Human plasma lipids 2 hours after a borage oil meal compared with a control fat meal

In a crossover study, healthy adults ate a test meal containing either borage oil, rich in gamma-linolenic acid (18:3n-6), or a control blend of corn, safflower, sunflower and olive oils. Plasma lipids were measured 2 h after each meal by reversed-phase LC-MS. Dietary fat enters the blood mainly as triacylglycerols in chylomicrons during the hours after a meal.

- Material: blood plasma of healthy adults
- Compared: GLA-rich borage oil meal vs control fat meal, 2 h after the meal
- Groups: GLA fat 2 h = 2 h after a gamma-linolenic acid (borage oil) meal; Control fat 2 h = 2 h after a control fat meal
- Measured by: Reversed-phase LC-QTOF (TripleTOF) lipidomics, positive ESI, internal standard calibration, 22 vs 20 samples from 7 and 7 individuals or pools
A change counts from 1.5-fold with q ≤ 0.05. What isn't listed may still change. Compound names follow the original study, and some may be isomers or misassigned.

Of 268 compounds compared, 14 were higher and none lower in “GLA fat 2 h” than in “Control fat 2 h”.

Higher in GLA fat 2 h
TG 54:9: 640-fold; TG 54:8: 130-fold; TG 48:6: 100-fold; DG 36:6: 29-fold; TG 60:5: 26-fold; TG 64:3: 23-fold; TG 58:4: 22-fold; TG 64:4: 17-fold; TG 56:10: 15-fold; TG 58:5: 13-fold; TG 60:6: 13-fold; TG 62:4: 12-fold; TG 60:4: 7.3-fold; LPC 18:3: 2.6-fold.

All the differences are increases, led by TG 54:9 and TG 54:8, which match triacylglycerols bearing two or three 18:3 chains, together with DG 36:6 and LPC 18:3. Sum compositions cannot separate gamma-linolenic from alpha-linolenic acid, but the pattern fits absorption of the GLA-rich oil. The 22 and 20 replicates are repeat test days from only 7 individuals.